## Uncharacterized protein (LOC100777472), Glycine max

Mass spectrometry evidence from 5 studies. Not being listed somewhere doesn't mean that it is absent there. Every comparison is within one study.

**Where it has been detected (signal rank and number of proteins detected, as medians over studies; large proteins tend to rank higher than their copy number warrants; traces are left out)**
- alternative protein food | no. 170 of 4300 (1 study)
- seed | no. 210 of 3500 (1 study)
- tofu | no. 360 of 1300 (1 study)
- miso (microbial community with Glycine max) | no. 380 of 1200 (1 study)
- radicle | no. 730 of 3100 (1 study)
- root | no. 1700 of 5500 (1 study)